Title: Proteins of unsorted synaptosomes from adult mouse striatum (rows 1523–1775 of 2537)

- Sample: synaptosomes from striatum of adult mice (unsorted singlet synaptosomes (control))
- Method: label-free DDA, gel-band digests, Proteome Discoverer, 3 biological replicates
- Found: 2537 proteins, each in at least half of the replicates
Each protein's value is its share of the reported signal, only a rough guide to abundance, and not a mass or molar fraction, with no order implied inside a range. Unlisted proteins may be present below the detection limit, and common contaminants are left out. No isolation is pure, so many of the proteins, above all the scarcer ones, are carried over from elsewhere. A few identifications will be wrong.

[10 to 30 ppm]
gene	name	known_location
Abcd3	ATP-binding cassette sub-family D member 3	peroxisome
Acad8	Isobutyryl-CoA dehydrogenase, mitochondrial	mitochondrion
Acsf2	Medium-chain acyl-CoA ligase ACSF2, mitochondrial	mitochondrion
Actbl2	Beta-actin-like protein 2	cytoplasm and cytoskeleton
Adcy9	Adenylate cyclase type 9	cell membrane
Adrm1	Proteasomal ubiquitin receptor ADRM1	cytoplasm and nucleus
Afdn	Afadin	cell junction and adherens junction
Agpat4	1-acyl-sn-glycerol-3-phosphate acyltransferase delta	endoplasmic reticulum
Ajm1	Apical junction component 1 homolog	apical cell membrane and cell projection
Akap12	A-kinase anchor protein 12	cytoplasm and cytoskeleton
Aldh3a2	Aldehyde dehydrogenase family 3 member A2	membrane and microsome membrane
Anxa11	Annexin A11	cytoplasm and melanosome
Ap3s1	AP-3 complex subunit sigma-1	Golgi and cytoplasmic vesicle membrane
Apbb1	Amyloid beta precursor protein binding family B member 1	cell membrane and cytoplasm
Arcn1	Coatomer subunit delta	cytoplasm and Golgi
Arf4	ADP-ribosylation factor 4	Golgi and membrane
Arfgef3	Brefeldin A-inhibited guanine nucleotide-exchange protein 3	cytoplasmic vesicle and secretory vesicle
Arhgap44	Rho GTPase-activating protein 44	cell projection and dendritic spine
Arl15	ADP-ribosylation factor-like protein 15	
Arl3	ADP-ribosylation factor-like protein 3	Golgi and cytoplasm
Armc1	Armadillo repeat-containing protein 1	cytoplasm and mitochondrion
Armc6	Armadillo repeat-containing protein 6	
Armc8	Armadillo repeat-containing protein 8	nucleus and cytoplasm
Arpc5	Actin-related protein 2/3 complex subunit 5	cytoplasm and cytoskeleton
Arrb1	Beta-arrestin-1	cytoplasm and nucleus
Asap2	Arf-GAP with SH3 domain, ANK repeat and PH domain-containing protein 2	cytoplasm and Golgi
Atp6ap2	Renin receptor	endoplasmic reticulum and lysosome
Bag6	Large proline-rich protein BAG6	cytoplasm and cytosol
Bckdha	2-oxoisovalerate dehydrogenase subunit alpha, mitochondrial	mitochondrion
Blvra	Biliverdin reductase A	cytoplasm and cytosol
Brsk2	Serine/threonine-protein kinase BRSK2	cytoplasm and cytoskeleton
Bsdc1	BSD domain-containing protein 1	
Cacna1a	Voltage-dependent P/Q-type calcium channel subunit alpha-1A	cell membrane
Cacna1b	Voltage-dependent N-type calcium channel subunit alpha-1B	membrane
Cacnb3	Voltage-dependent L-type calcium channel subunit beta-3	cytoplasm
Cacng2	Voltage-dependent calcium channel gamma-2 subunit	membrane and synapse
Cacng4	Voltage-dependent calcium channel gamma-4 subunit	cell membrane
Capza1	F-actin-capping protein subunit alpha-1	cytoplasm and cytoskeleton
Cat	Catalase	peroxisome
Cdh10	Cadherin-10	cell membrane
Cdh11	Cadherin-11	cell membrane
Cdipt	CDP-diacylglycerol--inositol 3-phosphatidyltransferase	endoplasmic reticulum and cell membrane
Chrm4	Muscarinic acetylcholine receptor M4	cell membrane and postsynaptic cell membrane
Ckap5	Cytoskeleton-associated protein 5	cytoplasm and cytoskeleton
Cldn11	Claudin-11	cell junction and tight junction
Cmpk2	UMP-CMP kinase 2, mitochondrial	mitochondrion
Cnksr2	Connector enhancer of kinase suppressor of ras 2	cytoplasm and membrane
Cnnm1	Metal transporter CNNM1	cell membrane
Copg2	Coatomer subunit gamma-2	cytoplasm and cytosol
Cpne7	Copine-7	cytoplasm and nucleus
Crocc	Rootletin	cytoplasm and cytoskeleton
Crtac1	Cartilage acidic protein 1	secreted and extracellular space
Ctsb	Cathepsin B	lysosome and melanosome
Cyria	CYFIP-related Rac1 interactor A	membrane
Czib	CXXC motif containing zinc binding protein	
Daam1	Disheveled-associated activator of morphogenesis 1	cytoplasm and cytoskeleton
Ddah2	Putative hydrolase DDAH2	cytoplasm and mitochondrion
Ddost	Dolichyl-diphosphooligosaccharide--protein glycosyltransferase 48 kDa subunit	endoplasmic reticulum
Denr	Density-regulated protein	cytoplasm
Dgki	Diacylglycerol kinase iota	cell projection and axon
Dhodh	Dihydroorotate dehydrogenase (quinone), mitochondrial	mitochondrion
Dhrs7	Dehydrogenase/reductase SDR family member 7	endoplasmic reticulum
Dhrs7b	Dehydrogenase/reductase SDR family member 7B	endoplasmic reticulum
Dnaja3	DnaJ homolog subfamily A member 3, mitochondrial	mitochondrion and cytoplasm
Dnaja4	DnaJ homolog subfamily A member 4	membrane
Dnajb2	DnaJ homolog subfamily B member 2	cytoplasm and nucleus
Eef1b	Elongation factor 1-beta	
Eef1d	Elongation factor 1-delta	nucleus
Elmo2	Engulfment and cell motility protein 2	cytoplasm and cytosol
Elmod1	ELMO domain-containing protein 1	
Elob	Elongin-B	nucleus
Epdr1	Mammalian ependymin-related protein 1	lysosome and secreted
Ephx2	Bifunctional epoxide hydrolase 2	cytoplasm and peroxisome
Epm2aip1	EPM2A-interacting protein 1	endoplasmic reticulum
Epn2	Epsin-2	cytoplasm
Erc1	ELKS/Rab6-interacting/CAST family member 1	cytoplasm and cytoskeleton
Ermn	Ermin	cytoplasm and cytoskeleton
Etf1	Eukaryotic peptide chain release factor subunit 1	cytoplasm
Exoc2	Exocyst complex component 2	midbody and midbody ring
Exoc6b	Exocyst complex component 6B	
Fam114a2	Protein FAM114A2	
Fam162a	Protein FAM162A	mitochondrion
Fbxo2	F-box only protein 2	cytoplasm and microsome membrane
Fgf12	Fibroblast growth factor 12	nucleus
Fhl1	Four and a half LIM domains protein 1	cytoplasm and nucleus
Fis1	Mitochondrial fission 1 protein	mitochondrion and peroxisome
Flna	Filamin-A	cytoplasm and cell cortex
Fnbp1l	Formin-binding protein 1-like	cytoplasm and cytoskeleton
Gabra2	Gamma-aminobutyric acid receptor subunit alpha-2	postsynaptic cell membrane and cell membrane
Gabra3	Gamma-aminobutyric acid receptor subunit alpha-3	postsynaptic cell membrane and cell membrane
Gabrb2	Gamma-aminobutyric acid receptor subunit beta-2	postsynaptic cell membrane and cell membrane
Gart	Trifunctional purine biosynthetic protein adenosine-3	
Gbe1	1,4-alpha-glucan-branching enzyme	
Gclc	Glutamate--cysteine ligase catalytic subunit	
Gde1	Glycerophosphodiester phosphodiesterase 1	cell membrane and cytoplasmic vesicle membrane
Gfm1	Elongation factor G, mitochondrial	mitochondrion
Glg1	Golgi apparatus protein 1	cell membrane and Golgi
Gnpda1	Glucosamine-6-phosphate deaminase 1	cytoplasm
Gpr88	G protein-coupled receptor 88	cell membrane and cell projection
Grid1	Glutamate receptor ionotropic, delta-1	postsynaptic cell membrane
Grm1	Metabotropic glutamate receptor 1	cell membrane and postsynaptic cell membrane
Grm7	Metabotropic glutamate receptor 7	cell membrane
Gspt1	Eukaryotic peptide chain release factor GTP-binding subunit ERF3A	
Gsr	Glutathione reductase, mitochondrial	mitochondrion and cytoplasm
Hepacam	Hepatic and glial cell adhesion molecule	cytoplasm and cell membrane
Hint2	Adenosine 5'-monophosphoramidase HINT2	mitochondrion
Hmgcl	Hydroxymethylglutaryl-CoA lyase, mitochondrial	mitochondrion and peroxisome
Hpcal1	Hippocalcin-like protein 1	membrane
Hsd17b11	Estradiol 17-beta-dehydrogenase 11	endoplasmic reticulum and lipid droplet
Hsd17b8	(3R)-3-hydroxyacyl-CoA dehydrogenase	mitochondrion
Huwe1	E3 ubiquitin-protein ligase HUWE1	cytoplasm and nucleus
Impdh2	Inosine-5'-monophosphate dehydrogenase 2	cytoplasm and nucleus
Jam3	Junctional adhesion molecule C	cell membrane and cell junction
Kcna2	Potassium voltage-gated channel subfamily A member 2	cell membrane and membrane
Kctd8	BTB/POZ domain-containing protein KCTD8	presynaptic cell membrane and postsynaptic cell membrane
KRHB3_HUMAN		
L2hgdh	L-2-hydroxyglutarate dehydrogenase, mitochondrial	mitochondrion
Lamtor1	Ragulator complex protein LAMTOR1	lysosome and late endosome membrane
Letmd1	LETM1 domain-containing protein 1	mitochondrion and nucleus
Lin7b	Protein lin-7 homolog B	cell membrane and basolateral cell membrane
Lrrc4c	Leucine-rich repeat-containing protein 4C	postsynaptic cell membrane
M6pr	Cation-dependent mannose-6-phosphate receptor	lysosome
Map4	Microtubule-associated protein 4	cytoplasm and cytoskeleton
Mark1	Serine/threonine-protein kinase MARK1	cell membrane and cytoplasm
Mat2b	Methionine adenosyltransferase 2 subunit beta	
Me1	NADP-dependent malic enzyme	cytoplasm
Me2	NAD-dependent malic enzyme, mitochondrial	mitochondrion
Mecr	Enoyl-[acyl-carrier-protein] reductase, mitochondrial	mitochondrion
Micu1	Calcium uptake protein 1, mitochondrial	mitochondrion
Mlec	Malectin	endoplasmic reticulum
Mob4	MOB-like protein phocein	cytoplasm and perinuclear region
Msra	Mitochondrial peptide methionine sulfoxide reductase	mitochondrion and cytoplasm
Mtfr1l	Mitochondrial fission regulator 1-like	mitochondrion
Mtpn	Myotrophin	cytoplasm and nucleus
Myl12b	Myosin regulatory light chain 12B	
Nagk	N-acetyl-D-glucosamine kinase	
Ncstn	Nicastrin	membrane and cytoplasmic vesicle membrane
Ndel1	Nuclear distribution protein nudE-like 1	cytoplasm and cytoskeleton
Ndrg1	Protein NDRG1	cytoplasm and cytosol
Ndufa2	NADH dehydrogenase [ubiquinone] 1 alpha subcomplex subunit 2	mitochondrion
Nectin1	Nectin-1	cell membrane and cell junction
Nfu1	NFU1 iron-sulfur cluster scaffold homolog, mitochondrial	mitochondrion and cytoplasm
Nipsnap3b	Protein NipSnap homolog 3B	cytoplasm and cytosol
Nomo1	BOS complex subunit NOMO1	endoplasmic reticulum
Osbp	Oxysterol-binding protein 1	cytoplasm and cytosol
Osbpl1a	Oxysterol-binding protein-related protein 1	late endosome
Osbpl8	Oxysterol-binding protein-related protein 8	endoplasmic reticulum and nucleus
Oscp1	Protein OSCP1	basal cell membrane
Pcbp2	Poly(rC)-binding protein 2	nucleus and cytoplasm
Pccb	Propionyl-CoA carboxylase beta chain, mitochondrial	mitochondrion
Pdcd6	Programmed cell death protein 6	endoplasmic reticulum and cytoplasmic vesicle
Pde4d	3',5'-cyclic-AMP phosphodiesterase 4D	cytoplasm and membrane
Pdk1	[Pyruvate dehydrogenase (acetyl-transferring)] kinase isozyme 1, mitochondrial	mitochondrion
Pdk2	[Pyruvate dehydrogenase (acetyl-transferring)] kinase isozyme 2, mitochondrial	mitochondrion
Pdk3	[Pyruvate dehydrogenase (acetyl-transferring)] kinase isozyme 3, mitochondrial	mitochondrion
Pgam2	Phosphoglycerate mutase 2	
Pgap1	GPI inositol-deacylase	endoplasmic reticulum
Pgls	6-phosphogluconolactonase	cytoplasm
Pgm3	Phosphoacetylglucosamine mutase	
Pgrmc2	Membrane-associated progesterone receptor component 2	membrane and nucleus
Pip4k2b	Phosphatidylinositol 5-phosphate 4-kinase type-2 beta	endoplasmic reticulum and cell membrane
Plaa	Phospholipase A-2-activating protein	nucleus and cytoplasm
Plch2	1-phosphatidylinositol 4,5-bisphosphate phosphodiesterase eta-2	cytoplasm and cell membrane
Plpbp	Pyridoxal phosphate homeostasis protein	
Plppr3	Phospholipid phosphatase-related protein type 3	membrane
Pmpca	Mitochondrial-processing peptidase subunit alpha	mitochondrion
Ppme1	Protein phosphatase methylesterase 1	
Ppp1r12a	Protein phosphatase 1 regulatory subunit 12A	cytoplasm and cytoskeleton
Ppp1r21	Protein phosphatase 1 regulatory subunit 21	early endosome
Ppp2r5a	Serine/threonine-protein phosphatase 2A 56 kDa regulatory subunit alpha isoform	cytoplasm and nucleus
Ppp6c	Serine/threonine-protein phosphatase 6 catalytic subunit	mitochondrion and cytoplasm
Ppt1	Palmitoyl-protein thioesterase 1	lysosome and secreted
Prkag2	5'-AMP-activated protein kinase subunit gamma-2	
Prune1	Exopolyphosphatase PRUNE1	cytoplasm and nucleus
Pten	Phosphatidylinositol 3,4,5-trisphosphate 3-phosphatase and dual-specificity protein phosphatase PTEN	cytoplasm and nucleus
Ptpra	Receptor-type tyrosine-protein phosphatase alpha	cell membrane and cell junction
Pycr3	Pyrroline-5-carboxylate reductase 3	cytoplasm
Rab31	Ras-related protein Rab-31	early endosome and Golgi
Rab33b	Ras-related protein Rab-33B	Golgi and preautophagosomal structure membrane
Rcn2	Reticulocalbin-2	endoplasmic reticulum
Rdh11	Retinol dehydrogenase 11	endoplasmic reticulum
Rdx	Radixin	cell membrane and cytoplasm
Rftn2	Raftlin-2	cell membrane
Robo2	Roundabout homolog 2	membrane
Rp2	Protein XRP2	cell membrane and cell projection
Rpl11	Large ribosomal subunit protein uL5	nucleus and nucleolus
Rps3	Small ribosomal subunit protein uS3	cytoplasm and nucleus
Rps5	Small ribosomal subunit protein uS7	cytoplasm and nucleus
Rpsa	Small ribosomal subunit protein uS2	cell membrane and cytoplasm
Ruvbl2	RuvB-like 2	nucleus and nucleoplasm
S1pr1	Sphingosine 1-phosphate receptor 1	cell membrane and endosome
Scn1a	Sodium channel protein type 1 subunit alpha	cell membrane
Scn3b	Sodium channel regulatory subunit beta-3	cell membrane
Sco1	Protein SCO1 homolog, mitochondrial	mitochondrion
Scyl2	SCY1-like protein 2	cytoplasmic vesicle and clathrin-coated vesicle
Sdhc	Succinate dehydrogenase cytochrome b560 subunit, mitochondrial	mitochondrion
Sdr9c7	Short-chain dehydrogenase/reductase family 9C member 7	cytoplasm
Sec14l2	SEC14-like protein 2	cytoplasm and nucleus
Sec31a	Protein transport protein Sec31A	cytoplasm and cytoplasmic vesicle
Setd7	Histone-lysine N-methyltransferase SETD7	nucleus and chromosome
Shisa9	Protein shisa-9	cell projection and dendritic spine membrane
Sik3	Serine/threonine-protein kinase SIK3	cytoplasm
Slc22a23	Solute carrier family 22 member 23	membrane
Slc24a4	Sodium/potassium/calcium exchanger 4	cell membrane and cytoplasm
Slc25a10	Mitochondrial dicarboxylate carrier	mitochondrion
Slc25a51	Mitochondrial nicotinamide adenine dinucleotide transporter SLC25A51	mitochondrion
Slc44a1	Choline transporter-like protein 1	cell membrane and mitochondrion
Slc4a10	Sodium-driven chloride bicarbonate exchanger	basolateral cell membrane and apical cell membrane
Slc4a3	Anion exchange protein 3	cell membrane
Slc5a7	High affinity choline transporter 1	presynaptic cell membrane and cell projection
Smpdl3b	Acid sphingomyelinase-like phosphodiesterase 3b	secreted and cell membrane
Sncg	Gamma-synuclein	cytoplasm and perinuclear region
Snta1	Alpha-1-syntrophin	cell membrane and sarcolemma
Snx12	Sorting nexin-12	membrane
Snx30	Sorting nexin-30	early endosome membrane
Ssr1	Translocon-associated protein subunit alpha	endoplasmic reticulum
Stim1	Stromal interaction molecule 1	cell membrane and endoplasmic reticulum
Stmn3	Stathmin-3	Golgi and cell projection
Strip2	Striatin-interacting proteins 2	cytoplasm
Stt3a	Dolichyl-diphosphooligosaccharide--protein glycosyltransferase subunit STT3A	endoplasmic reticulum
Synj2bp	Synaptojanin-2-binding protein	mitochondrion and cytoplasm
Syt17	Synaptotagmin-17	membrane
Syt2	Synaptotagmin-2	cytoplasmic vesicle and secretory vesicle
Syt3	Synaptotagmin-3	cell membrane and cytoplasmic vesicle
Tars1	Threonine--tRNA ligase 1, cytoplasmic	cytoplasm
Tdrkh	Tudor and KH domain-containing protein	cytoplasm and mitochondrion
Tenm2	Teneurin-2	cell membrane and presynaptic cell membrane
Timm13	Mitochondrial import inner membrane translocase subunit Tim13	mitochondrion
Tiprl	TIP41-like protein	cytoplasm
Tm9sf3	Transmembrane 9 superfamily member 3	membrane
Tmem163	Transmembrane protein 163	cytoplasmic vesicle and secretory vesicle
Tmem35a	Novel acetylcholine receptor chaperone	peroxisome and cytoplasmic vesicle
Tmx4	Thioredoxin-related transmembrane protein 4	nucleus and endoplasmic reticulum
Tom1	Target of Myb1 membrane trafficking protein	cytoplasm and endosome membrane
Tomm20	Mitochondrial import receptor subunit TOM20 homolog	mitochondrion
Trim23	E3 ubiquitin-protein ligase TRIM23	cytoplasm and endomembrane system
Trim32	E3 ubiquitin-protein ligase TRIM32	cytoplasm
Trim9	E3 ubiquitin-protein ligase TRIM9	cytoplasm and cell projection
Txn	Thioredoxin	nucleus and cytoplasm
Txnrd1	Thioredoxin reductase 1, cytoplasmic	cytoplasm
Txnrd2	Thioredoxin reductase 2, mitochondrial	mitochondrion
Ube2o	(E3-independent) E2 ubiquitin-conjugating enzyme UBE2O	cytoplasm and nucleus
Uchl3	Ubiquitin carboxyl-terminal hydrolase isozyme L3	cytoplasm
Uqcr10	Cytochrome b-c1 complex subunit 9	mitochondrion
Usp7	Ubiquitin carboxyl-terminal hydrolase 7	nucleus and cytoplasm
Vac14	Protein VAC14 homolog	endosome membrane and microsome membrane
Vamp1	Vesicle-associated membrane protein 1	cytoplasmic vesicle and secretory vesicle
Vps4a	Vacuolar protein sorting-associated protein 4A	late endosome membrane and midbody
Wasf3	Actin-binding protein WASF3	cytoplasm and cytoskeleton
Wdr44	WD repeat-containing protein 44	cytoplasm and cytosol
Wipf3	WAS/WASL-interacting protein family member 3	cytoplasm
Xkr4	XK-related protein 4	cell membrane
Xpo1	Exportin-1	cytoplasm and nucleus